**Plastid ribosomal protein S20 (PRPS20), Chlamydomonas reinhardtii [A8JDN4]**

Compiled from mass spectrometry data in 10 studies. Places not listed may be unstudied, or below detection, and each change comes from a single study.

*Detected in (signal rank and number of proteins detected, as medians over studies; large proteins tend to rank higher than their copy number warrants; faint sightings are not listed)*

  cultured cells; #330 of 1900 (9 studies, middle half 250 to 430)

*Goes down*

  0.2 M NaCl for 18 h vs time-matched control without added NaCl [cultures of Chlamydomonas reinhardtii low-starch strain CC-4325 sta1-1 grown in TAP medium]: 1.4x (n=2)

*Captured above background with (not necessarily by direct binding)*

  HA-tagged uS3 pull-down (chloramphenicol) vs wild-type untagged control pull-down [anti-HA pull-downs from Chlamydomonas reinhardtii cells]: 17x (n=3)